Protein composition of the native rat submandibular gland (1 to 388 of 4657)

Submandibular glands were taken from young adult male Sprague-Dawley rats, lyophilized, digested with trypsin and analysed by data-independent acquisition mass spectrometry. This untreated tissue was the reference for a decellularized scaffold made with SDS and trypsin for salivary gland tissue engineering. The rodent submandibular gland contains seromucous acini and granular convoluted tubules. In males, those tubules store large amounts of secreted serine proteases and growth-factor-processing enzymes.

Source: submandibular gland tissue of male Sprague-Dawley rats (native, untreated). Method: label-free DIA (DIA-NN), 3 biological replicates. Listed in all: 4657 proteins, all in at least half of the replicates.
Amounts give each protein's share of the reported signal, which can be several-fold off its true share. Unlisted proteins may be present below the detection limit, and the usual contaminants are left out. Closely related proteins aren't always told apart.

  Ngfg	5.7%
  Klk10	2.5%
  H2bc1	2.2%
  Actb	2.1%
  Hba1	1.6%
  H4c2	1.5%
  Alb	1.4%
  Eef1a1	1.2%
  Oprpn	1.1%
  Klk1c3	1%
  Krt18	0.94%
  H2ax	0.9%
  Klk9	0.86%
  Prr4	0.85%
  Hbb	0.81%
  Krt8	0.74%
  Ca6	0.72%
  Calr	0.72%
  Csap1	0.63%
  Klk6	0.62%
  Atp5f1b	0.59%
  Hspa5	0.56%
  Glal	0.54%
  Atp1a1	0.54%
  H3-3b	0.53%
  Atp5f1a	0.52%
  Smr2	0.49%
  Rps4x	0.47%
  H1-4	0.46%
  Agr2	0.45%
  Krt7	0.42%
  Ppia	0.41%
  Col1a1	0.38%
  Tuba1c	0.36%
  Ckmt1	0.35%
  Tuba4a	0.34%
  Rpsa	0.33%
  Mdh2	0.33%
  Atp1b1	0.31%
  Tubb5	0.31%
  Ubcl1	0.31%
  Mdh1	0.3%
  Acta2	0.29%
  Rpl18	0.28%
  Rplp2	0.28%
  P4hb	0.28%
  Klk2	0.28%
  Rps27a	0.27%
  Rps13	0.27%
  Rpl13	0.27%
  Pdia3	0.27%
  Myo1c	0.26%
  Mif	0.25%
  Rps3	0.25%
  Hm13	0.24%
  Ppib	0.23%
  Tmsb4x	0.23%
  Aco2	0.23%
  Rack1	0.23%
  Hsp90b1	0.23%
  Idh2	0.22%
  Gapdh	0.22%
  Lum	0.22%
  Hbb	0.22%
  Rps8	0.22%
  Ldha	0.21%
  Hspa8	0.21%
  Got2	0.21%
  Rpl12	0.21%
  Tubb4b	0.21%
  Col1a2	0.2%
  Rpn1	0.2%
  Rps2	0.2%
  Nnt	0.2%
  Krt19	0.19%
  Eef2	0.19%
  Tf	0.19%
  Rps18	0.19%
  Rpl27	0.19%
  Cox5b	0.19%
  Nans	0.18%
  Ddost	0.18%
  Slc12a2	0.18%
  Ptma	0.18%
  Rps16	0.18%
  Rpl23	0.18%
  Ywhaz	0.17%
  Mt-co2	0.17%
  Rpl7a	0.17%
  Rps25	0.17%
  Pebp1	0.17%
  Ssr1	0.16%
  Aldoa	0.16%
  Rps9	0.16%
  Rps26	0.16%
  Rps19	0.16%
  Stt3b	0.15%
  A1i3	0.15%
  P32822 – Trypsin V-B	0.15%
  Hsp90ab1	0.15%
  Tufm	0.15%
  Hnrnpa2b1	0.15%
  Serpina1	0.15%
  Tmed9	0.15%
  Tmpo	0.15%
  Rps6	0.15%
  Rpl15	0.14%
  Actn4	0.14%
  Col6a2	0.14%
  Rps10	0.14%
  Rps14	0.14%
  Rpl8	0.14%
  Fkbp11	0.14%
  Rplp0	0.14%
  Rps20	0.14%
  Pabpc1	0.13%
  Lman1	0.13%
  Rpl11	0.13%
  Col6a3	0.13%
  Rpl30	0.13%
  Nucb2	0.13%
  Snd1	0.13%
  Hint1	0.13%
  Hnrnpk	0.13%
  Eef1g	0.13%
  Hspe1	0.13%
  Tm9sf3	0.12%
  Serpina3l	0.12%
  Rpl26	0.12%
  Rps15a	0.12%
  Vdac2	0.12%
  Uqcrfs1	0.12%
  Tmed10	0.12%
  Atp5f1d	0.12%
  Col6a1	0.12%
  Rpl4	0.12%
  Dcn	0.12%
  Rpl35	0.12%
  A2ml1	0.12%
  Trappc8	0.12%
  Tagln2	0.11%
  Rpl13a	0.11%
  Tram1	0.11%
  Rpl27a	0.11%
  Rps7	0.11%
  Eif5a	0.11%
  Rps3a	0.11%
  Fau	0.11%
  Prdx2	0.11%
  Rps21	0.1%
  Dstn	0.1%
  Pkm	0.1%
  Nme2	0.1%
  Ahnak	0.1%
  Eef1d	0.1%
  Rps11	0.1%
  Rpl14	0.1%
  Slc25a4	0.1%
  Slc38a1	0.1%
  Rab1A	0.1%
  Zyx	0.1%
  Prdx5	0.1%
  Rrbp1	0.1%
  Rpl32	0.099%
  Tpi1	0.097%
  Sod1	0.097%
  Vdac1	0.096%
  Rpl6	0.095%
  Etfa	0.095%
  Copa	0.094%
  Cltc	0.094%
  Eno1	0.094%
  Rplp1	0.093%
  Rpl35a	0.093%
  Ogn	0.093%
  Rpl5	0.092%
  Sec61b	0.091%
  Ndufv2	0.091%
  Vat1	0.09%
  Ndufa4	0.09%
  Dlat	0.089%
  Cs	0.088%
  Slc25a5	0.088%
  Rpl7	0.087%
  Rpl23a	0.087%
  Rpl10-ps14	0.086%
  Vcp	0.086%
  Aldh7a1	0.086%
  Bpifa2f	0.085%
  Rps27l	0.085%
  Hpx	0.084%
  Rpl36	0.084%
  Rpl38	0.083%
  Rpl3	0.083%
  Rpl19	0.083%
  Rpl10a	0.082%
  Rpl9	0.082%
  Lrrc59	0.081%
  Prdx1	0.081%
  Ssr4	0.081%
  Cat	0.08%
  Cycs	0.08%
  Ldhb	0.08%
  Vim	0.08%
  Cox6b1	0.08%
  Arf4	0.079%
  Rpl18a	0.079%
  Fxyd2	0.078%
  Pdxdc1	0.078%
  Rps5	0.078%
  Prdx4	0.078%
  Atp2a3	0.077%
  Gpi	0.077%
  Fkbp2	0.077%
  Rpl31	0.077%
  Rpn2	0.077%
  Vdac3	0.076%
  Uqcrc2	0.076%
  Rcn1	0.076%
  Hnrnpu	0.076%
  Pdia6	0.075%
  Dld	0.075%
  Stt3a	0.074%
  Myh11	0.073%
  Ddi2	0.073%
  Aldh6a1	0.073%
  Tfam	0.072%
  Cox4i1	0.072%
  Spcs3	0.072%
  Tkt	0.072%
  Capg	0.071%
  Pfn1	0.071%
  Park7	0.07%
  ENSRNOG00000068034	0.07%
  Hspd1	0.07%
  AABR07058745.1	0.07%
  Pgk1	0.069%
  Rps17	0.069%
  Myh9	0.068%
  Lpo	0.068%
  Rpl34	0.067%
  Fhod1	0.067%
  Hnrnpa3	0.067%
  Aldh1l2	0.067%
  Trap1	0.066%
  Rpl29	0.066%
  Hdlbp	0.066%
  Hsd17b10	0.066%
  Tpd52	0.066%
  Ahsg	0.065%
  Rps24	0.064%
  Ran	0.064%
  Acad10	0.064%
  Tm9sf2	0.064%
  Bcat2	0.064%
  Ctsd	0.064%
  Dlst	0.064%
  Tpm4	0.064%
  Hadhb	0.063%
  Oat	0.063%
  Pcbp1	0.063%
  Uqcrc1	0.063%
  Txn	0.062%
  Hspa9	0.062%
  Lgals1	0.062%
  Rpl17	0.062%
  Ca2	0.062%
  Sec61a1	0.062%
  ENSRNOG00000063830	0.061%
  Ube2v1	0.06%
  Spcs2	0.06%
  Ganab	0.059%
  Cd59	0.058%
  Suclg1	0.058%
  Sec11c	0.058%
  Nxpe5	0.058%
  Rap1a	0.057%
  St6galnac2	0.057%
  Ddt	0.057%
  Cpd	0.057%
  Canx	0.057%
  Ckb	0.057%
  Serpina3k	0.057%
  Hyou1	0.056%
  Arcn1	0.056%
  Pcca	0.056%
  Acat1	0.055%
  Fh	0.055%
  Nars1	0.055%
  Gnb2	0.055%
  Abhd14b	0.054%
  Ndufs2	0.054%
  Rps28	0.054%
  Tgm2	0.054%
  Sod2	0.054%
  Gorasp2	0.054%
  Glul	0.053%
  Oxct1	0.053%
  Lmnb1	0.053%
  Pdha1	0.053%
  Tagln	0.053%
  Asns	0.052%
  H1-0	0.052%
  Nxpe4	0.052%
  Hmgb1	0.052%
  Hnrnph2	0.051%
  Rac1	0.051%
  Cnn1	0.051%
  Erp44	0.051%
  Arhgdia	0.05%
  Prelp	0.05%
  Sdha	0.05%
  Kdm3b	0.05%
  Atp2a2	0.05%
  Srpra	0.05%
  Txnl1	0.05%
  Sntb1	0.05%
  Pdia4	0.05%
  Pabpc4	0.05%
  Lman2	0.05%
  Prkcsh	0.049%
  Etfb	0.049%
  Eif2s3	0.049%
  Calm1/Calm2/Calm3	0.049%
  Scgb1b30	0.049%
  Hspa1a/Hspa1b	0.049%
  Lasp1	0.049%
  Cmah	0.049%
  Ndufa7	0.049%
  Nherf2	0.048%
  Ndufb10	0.048%
  Sec23b	0.048%
  Ephx1	0.048%
  Ttr	0.048%
  Rpl7-ps3	0.048%
  Sucla2	0.047%
  Gdi2	0.047%
  Rpl39	0.047%
  Copb1	0.047%
  Cyc1	0.047%
  Rps15	0.047%
  Srm	0.047%
  Psme1	0.047%
  Hadha	0.046%
  Lmna	0.046%
  Hnrnpab	0.046%
  Syncrip	0.046%
  Ergic1	0.046%
  Pnp	0.046%
  Hibadh	0.045%
  Srsf1	0.045%
  Psmd8	0.045%
  Gpx1	0.044%
  Iqgap2	0.044%
  Stk39	0.044%
  Idh3a	0.044%
  Csrp1	0.044%
  Flna	0.044%
  Pon3	0.044%
  Mtarc2	0.044%
  Gfus	0.044%
  Sec31a	0.044%
  Carhsp1	0.044%
  Hnrnpc	0.043%
  Atic	0.043%
  Arfgap3	0.043%
  Jup	0.043%
  Rsl1d1	0.043%
  Eif4a2	0.043%
  Dbt	0.043%
  Muc19	0.043%
  Myl9	0.042%
  Bckdha	0.042%
  Ndufa9	0.042%
  Rpl21	0.041%
  Mcpt1	0.041%
  Clta	0.041%
  Dmd	0.041%
  Ddx39b	0.041%
  Copb2	0.041%
  Ndufb11	0.041%
  Ndufs1	0.041%
  Scamp1	0.041%
  Ogdh	0.04%
  Ppp1r1b	0.04%
  Dpysl3	0.04%
  Rab2a	0.04%
  Phgdh	0.04%

Glandular kallikreins lead the list, including the gamma subunit of nerve growth factor, several other kallikrein family members and tonin. Alongside them sit rodent salivary secretory proteins such as SMR2, common salivary protein 1, the opiorphin prepropeptide and proline-rich protein 4. Hemoglobin and albumin rank high and reflect blood retained in the dissected tissue.